== Chlorocebus sabaeus A0A0D9RJK8 Cytochrome c oxidase subunit 7A2-like, mitochondrial ==

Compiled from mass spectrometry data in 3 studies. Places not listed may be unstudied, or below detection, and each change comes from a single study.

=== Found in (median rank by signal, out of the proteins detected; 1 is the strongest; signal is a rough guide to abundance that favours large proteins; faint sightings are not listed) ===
• COS-7 cells [no. 1900 of 7900 (1 study)]
• Vero E6 cells [no. 1900 of 6100 (1 study)]
• Vero E6 cells (Chlorocebus sabaeus with Severe acute respiratory syndrome coronavirus 2) [no. 2500 of 5200 (2 studies, 2100 to 2900)]